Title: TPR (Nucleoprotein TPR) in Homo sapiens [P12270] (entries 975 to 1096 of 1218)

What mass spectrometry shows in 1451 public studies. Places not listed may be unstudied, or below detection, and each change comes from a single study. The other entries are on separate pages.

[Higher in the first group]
  HIV-1 and SARS-CoV-2 co-infection vs mock — primary human brain astrocytes cultured from healthy cortical tissue — 1.6x (n=3)
  ARDS vs healthy control — sorted CD14++CD16- classical blood monocytes of adults — 2.1x (n=4)
  primary colorectal carcinoma vs normal adjacent mucosa — colon tissue of patients with metastatic colorectal cancer — 2.5x (n=4)
  gefitinib-resistant HCC827/GR vs parental HCC827 — human HCC827 lung adenocarcinoma cells — 3.5x (n=3)
  25 µM mitragynine (24 h) vs DMSO vehicle — human HT-29 colorectal adenocarcinoma cells — 1.8x (n=5)
  day 7 vs day 0 of differentiation — human imBMEP-A immortalized bone marrow erythroid progenitor cells — 1.9x (n=8)
  iPSC 201B7 vs parental dermal fibroblasts — human induced pluripotent stem cells 201B7 vs human dermal fibroblasts HDF1388 in culture — 2.9x (n=3)
  JC polyomavirus infection (day 21) vs mock infection — small extracellular vesicles from the supernatant of human iPSC-derived astrocytes — 1.9x (n=4)
  hepatocellular carcinoma tumor vs adjacent non-tumor tissue — liver tissue from patients with hepatocellular carcinoma — 2x (n=124)
  severe alcohol-related hepatitis vs healthy liver — RIPA-soluble protein fraction of human liver tissue — 1.7x (n=11)
  acinar cell carcinoma vs normal — formalin-fixed paraffin-embedded pancreas tissue from people — 1.7x (n=9)
  FB23-2 (8 µM, 24 h) vs DMSO — patient-derived SU-DIPGXIII diffuse midline glioma cells — 1.7x (n=3)
  oxaliplatin vs untreated, both with scramble siRNA — human SW620 colorectal cancer cells — 2.1x (n=3)
  oxaliplatin vs untreated, both with OGT knockdown — human SW620 colorectal cancer cells — 1.7x (n=3)
  TNF plus cycloheximide (24 h) vs before treatment — culture supernatant of human THP-1 cells — 2.4x (n=4)
  TNF plus Smac mimetic plus IDN-6556 (7 h) vs untreated — culture supernatant of human U937 cells — 2.7x (n=4)

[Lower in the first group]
  actinomycin D + nutlin-3a vs untreated — human A549 lung carcinoma cells (lysate) — 1.7x (n=3)
  osteogenic induction for 14 days vs growth medium (day 0), mock control cells — human ASC/TERT1 adipose-derived mesenchymal stem cells carrying an empty vector — 1.6x (n=3)
  day 70 vs day 0 of differentiation — human cerebral organoids derived from stem cells — 1.7x (n=4)
  day 120 vs day 0 of differentiation — human cerebral organoids derived from stem cells — 1.8x (n=4)
  48 h after BCR stimulation vs before stimulation — primary chronic lymphocytic leukemia B cells from peripheral blood of patients, cultured ex vivo — 3.2x (n=6)
  96 h after BCR stimulation vs before stimulation — primary chronic lymphocytic leukemia B cells from peripheral blood of patients, cultured ex vivo — 1.9x (n=6)
  neurons vs neural progenitor cells — cortical neurons differentiated from human induced pluripotent stem cells vs neural progenitor cells differentiated from human induced pluripotent stem cells — 2.7x (n=6)
  cortical organoids (IDMA medium) vs undifferentiated iPSCs — 10-week cortical organoids differentiated from human induced pluripotent stem cells vs human induced pluripotent stem cells (UCLiOO017-A-1 line) — 2.9x (n=3)
  cortical organoids (BrainPhys medium) vs undifferentiated iPSCs — 10-week cortical organoids differentiated from human induced pluripotent stem cells vs human induced pluripotent stem cells (UCLiOO017-A-1 line) — 11x (n=3)
  60 days of differentiation vs undifferentiated stem cells — human neocortex-derived neuroepithelial stem cell cultures — 1.6x (n=3)
  90 days of differentiation vs undifferentiated stem cells — human neocortex-derived neuroepithelial stem cell cultures — 1.8x (n=3)
  120 days of differentiation vs undifferentiated stem cells — human neocortex-derived neuroepithelial stem cell cultures — 2.1x (n=2)
  V8 protease (24 h) vs vehicle control — culture medium of human HaCaT keratinocytes — 1.8x (n=5)
  CerS6-Flag transfection vs empty vector — human HEK293T cells — 1.6x (n=4)
  LYSET knockout vs wild type — lysosomes purified from human HEK293T cells — 2.9x (n=3)
  day 12 of HC3X differentiation vs day 0 undifferentiated — human induced pluripotent stem cells undergoing hepatogenic differentiation — 1.9x (n=4)
  day 20 of HC3X differentiation vs day 0 undifferentiated — human induced pluripotent stem cells undergoing hepatogenic differentiation — 1.7x (n=4)
  testosterone, follistatin and myokine cocktail combined vs untreated — human embryonic stem cell-derived skeletal muscle myotubes (GENEA016 line) differentiated in culture — 1.7x (n=3)
  ionizing radiation-induced senescence vs proliferating cells — human hTERT RPE-1 retinal pigment epithelial cells — 2x (n=4)
  induced hepatocytes vs iPSCs, both control — induced hepatocytes differentiated from human iPSCs in culture vs human induced pluripotent stem cells — 1.6x (n=5)
  Ngn2-induced neurons (18 days) vs hiPSCs — human hiPSC-derived Ngn2-induced neurons vs human hiPSCs — 2.4x (n=2)
  9 days of differentiation vs undifferentiated iPSCs — human iPSC-derived NGN2-induced glial-free excitatory neurons (igNeurons) differentiated from iPSCs — 1.8x (n=3)
  day 40 neurons vs undifferentiated iPSCs — human iPSC-derived NGN2-induced glial-free excitatory neurons (igNeurons) differentiated from iPSCs — 3.5x (n=3)
  day 7 of neuronal induction vs undifferentiated iPSCs — human iPSC-derived cells carrying doxycycline-inducible NGN2, cultured feeder-free — 1.9x (n=3)
  day 14 of neuronal induction vs undifferentiated iPSCs — human iPSC-derived cells carrying doxycycline-inducible NGN2, cultured feeder-free — 2.5x (n=3)
  day 60 vs day 5 of maturation, wild type — human iPSC-derived cardiomyocytes — 2.4x (n=3)
  day 60 vs day 5 of maturation, cTnC D65A mutant — human iPSC-derived cardiomyocytes — 3.1x (n=3)
  iPSC-derived endothelial cells (day 21) vs undifferentiated iPSCs — human iPSC-derived endothelial cells vs human induced pluripotent stem cells — 2.3x (n=3)
  day 10 of neuronal differentiation vs undifferentiated iPSCs — human KOLF2.1J iPSCs differentiated into neurons in culture — 1.6x (n=5)
  day 14 of neuronal differentiation vs undifferentiated iPSCs — human KOLF2.1J iPSCs differentiated into neurons in culture — 2.1x (n=5)
  day 21 of neuronal differentiation vs undifferentiated iPSCs — human KOLF2.1J iPSCs differentiated into neurons in culture — 2.5x (n=5)
  day 28 of neuronal differentiation vs undifferentiated iPSCs — human KOLF2.1J iPSCs differentiated into neurons in culture — 2.6x (n=5)
  day 21 of differentiation vs day 0 iPSCs — human Ff-I01 iPSCs differentiated into hepatocyte-like cells in 2D culture — 1.6x (n=3)
  MYLIP knockdown vs non-targeting control — lysosomes isolated by Lyso-IP from human K562 CRISPRi cells (total lysosomal extract) — 1.6x (n=3)
  ATP6V1E1 knockdown vs non-targeting control — lysosomes isolated by Lyso-IP from human K562 CRISPRi cells (total lysosomal extract) — 2.2x (n=3)
  lymphocyte-rich hepatocellular carcinoma vs adjacent normal tissue — formalin-fixed paraffin-embedded liver tissue from patients with hepatocellular carcinoma — 1.7x (n=13)
  fibrotic honeycomb airways vs non-fibrotic control airways — airway cells laser-microdissected from human lung tissue sections — 1.8x (n=6)
  M1 macrophages vs monocytes — monocyte-derived myeloid cells from healthy human blood donors vs monocytes from healthy human blood donors — 1.6x (n=3)
  M2 macrophages vs monocytes — monocyte-derived myeloid cells from healthy human blood donors vs monocytes from healthy human blood donors — 1.7x (n=3)
  palbociclib (7 days) vs DMSO, in serum-containing medium — human MDA-MB-231 breast cancer cells — 1.9x (n=2)
  palbociclib (7 days) vs DMSO, serum-free medium for the last 24 h — human MDA-MB-231 breast cancer cells — 1.6x (n=3)
  formalin-fixed paraffin-embedded vs fresh frozen preservation — WHO grade I meningioma tumour tissue from patients — 2.4x (n=8)
  PMA vs untreated — human MO3.13 oligodendroglial cell line — 1.6x (n=3)
  wheldone (1 µM, 24 h) vs DMSO — human OV231 ovarian cancer cells — 1.7x (n=3)
  day 8 vs day 0 of neuronal induction, 2D culture — human ReNcell neural stem cells differentiated into neurons — 1.3x (n=2)
  day 18 vs day 0 of neuronal induction, 2D culture — human ReNcell neural stem cells differentiated into neurons — 1.8x (n=2)
  day 8 vs day 0 of neuronal induction, 3D culture — human ReNcell neural stem cells differentiated into neurons — 1.5x (n=2)
  day 18 vs day 0 of neuronal induction, 3D culture — human ReNcell neural stem cells differentiated into neurons — 2.3x (n=2)
  palbociclib alone (enlarged) vs palbociclib plus Torin1 for 6 days — human RPE1 cells arrested in G1 with palbociclib — 1.3x (n=3)
  periprosthetic joint infection vs non-infectious arthroplasty failure — sonicate fluid from arthroplasty components removed at revision surgery from people — 3x (n=24)

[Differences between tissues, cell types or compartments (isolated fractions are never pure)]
  embryonal carcinoma cells vs foreskin fibroblasts — Homo sapiens — 2x higher (n=3)
  primary adipocytes vs stromal vascular fraction — Homo sapiens — 2.2x lower (n=7)
  nucleus vs cytosol, resting cells — Homo sapiens CD4+ T cells — 11x higher (n=3)
  isolated cerebral vessels vs bulk cortical tissue — cortical brain tissue of healthy adult humans — 3.9x higher (n=4)
  nucleus vs cytoplasm in mock-infected cells — Homo sapiens cultured cells — 8.7x higher (n=4)
  exomeres vs extracellular vesicle pellet, 2D culture — conditioned medium of human DiFi colorectal cancer cells — 10x higher (n=3)
  supermeres vs extracellular vesicle pellet, 2D culture — conditioned medium of human DiFi colorectal cancer cells — 32x higher (n=3)
  supermeres vs extracellular vesicle pellet, 3D culture — conditioned medium of human DiFi colorectal cancer cells — 11x higher (n=3)
  embryonic stem cells vs foreskin fibroblasts — Homo sapiens — 1.9x higher (n=3)
  epithelium overlying fibroblastic foci vs IPF alveoli — laser-capture microdissected formalin-fixed lung tissue from humans — 2.7x higher (n=11)
  nuclear vs cytoplasmic fraction, mock-infected — Homo sapiens foreskin fibroblasts — 67x higher (n=3)
  nuclear fraction vs cytoplasmic fraction — Homo sapiens HEK293F cells — 23x higher (n=4)
  microsomes vs cell lysate — human HEK293T cells expressing cleavable epitope-tagged REEP5 — 1.9x lower (n=3)
  microsomes vs cell lysate — human HEK293T cells expressing cleavable epitope-tagged SEC61b — 2.5x lower (n=3)
  HLE cells vs PH5CH hepatocytes — Homo sapiens — 1.6x lower (n=3)
  HUVECs vs iPSCs — Homo sapiens — 3.2x lower (n=3)
  neurites vs somata, wild-type ZNF804A — Homo sapiens iPSC-derived cortical neurons — 2.3x lower (n=5)
  30,000 g pellet vs 10,000 g pellet — extracellular vesicles from conditioned medium of human Jurkat cells — 1.6x lower (n=3)
  100,000 g pellet vs 10,000 g pellet — extracellular vesicles from conditioned medium of human Jurkat cells — 2.8x lower (n=3)
  KURAMOCHI vs CAOV3 cells — Homo sapiens — 1.6x higher (n=6)
  liver sinusoidal endothelial cells vs hepatocytes — Homo sapiens — 1.8x higher (n=3)
  MoVes vs small EVs — extracellular vesicles from human MDA-MB-231 breast cancer cells — 3.5x lower (n=3)
  stroma vs tumor epithelium — Homo sapiens — 6.6x lower (n=15)
  SCC-25 cells vs HSC-6 cells — Homo sapiens — 1.8x lower (n=3)
  fast-twitch vs slow-twitch fibers, before training — Homo sapiens skeletal muscle fibers — 2.8x lower (n=5)
  small extracellular vesicles vs cell lysate — human SW480 colorectal cancer cells — quantified only in SW480 lysate (n=3)
  large extracellular vesicles vs cell lysate — human SW620 colorectal cancer cells — 5.9x lower (n=3)
  small membrane-bound remnants vs cell lysate — human SW620 colorectal cancer cells — quantified only in SW620 lysate (n=3)
  extruded nanovesicles vs whole cell lysate — Homo sapiens trophectoderm stem cells — 23x lower (n=5)

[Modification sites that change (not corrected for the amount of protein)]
  K1144 acetylation (P12270): HDAC3 knockout with catalytically inactive HDAC3 vs wild type — human HAP1 cells — 1.4x higher (n=3)
  K1154 acetylation (P12270): HDAC3 knockout with catalytically inactive HDAC3 vs wild type — human HAP1 cells — 1.6x higher (n=3)
  K290 ubiquitination (diGly remnant on lysine) (P12270): CCNF knockout vs wild type — human SH-SY5Y cells — 2.3x higher (n=4)
  S1185 phosphorylation (P12270): hypoxia and glucose deprivation vs normoxia and glucose-replete — human 5637 bladder cancer cells — 4x lower (n=3)
  S1185 phosphorylation (P12270): orthochromatic stage vs polychromatophilic stage — FACS-sorted erythroid cells from in vitro differentiation of human CD34+ hematopoietic stem and progenitor cells — 3.6x lower (n=4)
  S1185 phosphorylation (P12270): MRTX1257 (24 h) vs DMSO — human NCI-H358 lung cancer cells — 1.4x lower (n=4)
  S1185 phosphorylation (P12270): MRTX1257 (24 h) vs DMSO — human MIA PaCa-2 pancreatic cancer cells — 1.7x lower (n=4)
  S1185 phosphorylation (P12270): cisplatin for 24 h vs untreated, V5-CT45 cells — human OVCAR5 ovarian cancer cells — 3.1x lower (n=4)
  S1185 phosphorylation (P12270): copanlisib (24 h) vs vehicle control (24 h) — human pancreatic ductal adenocarcinoma cells — 1.8x lower (n=3)
  S1185 phosphorylation (P12270): copanlisib plus subasumstat (24 h) vs vehicle control (24 h) — human pancreatic ductal adenocarcinoma cells — 1.7x lower (n=3)
  S1185 phosphorylation (P12270): USP7 inhibitor (2 h) vs untreated — human retinal pigment epithelial cells — 1.9x lower (n=3)
  S1185 phosphorylation (P12270): USP7 inhibitor (4 h) vs untreated — human retinal pigment epithelial cells — 2.2x lower (n=2)
  S1185 phosphorylation (P12270): 10 µM ALGERNON (72 h) vs untreated — human U251 glioblastoma cells — 1.6x higher (n=4)
  S1187 phosphorylation (P12270): MRTX1257 (24 h) vs DMSO — human NCI-H358 lung cancer cells — 1.4x lower (n=4)
  S1462 phosphorylation (P12270): cisplatin for 24 h vs untreated, V5-CT45 cells — human OVCAR5 ovarian cancer cells — 1.9x higher (n=4)
  S1660 phosphorylation (P12270): 30 min anti-IgM stimulation vs unstimulated, both with DMSO solvent — human BL-2 Burkitt lymphoma cells — 4x higher (n=2)
  S1660 phosphorylation (P12270): 10% serum (10 min) vs untreated — human BT-474 cells — 14x higher (n=4)
  S1660 phosphorylation (P12270): 10% serum (10 min) vs untreated — human cardiac myocytes (HCM) in culture — 10x higher (n=4)
  S1660 phosphorylation (P12270): 10% serum (10 min) vs untreated — human DLD-1 cells — 110x higher (n=4)
  S1660 phosphorylation (P12270): 10% serum (10 min) vs untreated — human HaCaT cells — 78x higher (n=4)
  S1660 phosphorylation (P12270): 10% serum (10 min) vs untreated — human HepG2 cells — 140x higher (n=4)
  S1660 phosphorylation (P12270): 10% serum (10 min) vs untreated — human ML-1 cells — 170x higher (n=4)
  S1838 phosphorylation (P12270): vvDD-IL2 vaccinia virus infection vs mock — human PANC-1 pancreatic carcinoma cells — 1.4x higher (n=4)
  S2034 phosphorylation (P12270): okadaic acid vs untreated — human retinal pigment epithelial cells — 1.3x lower (n=3)
  S2034 and/or S2050 phosphorylation (P12270): overnight delay vs direct processing, both snap-frozen — mononuclear cells from acute myeloid leukemia patient blood, snap-frozen — 24x higher (n=2)
  S2037 phosphorylation (P12270): MRTX1257 (24 h) vs DMSO — human MIA PaCa-2 pancreatic cancer cells — 1.6x higher (n=4)
  S2037 phosphorylation (P12270): cisplatin for 24 h vs untreated, V5 control cells — human OVCAR5 ovarian cancer cells — 1.9x higher (n=4)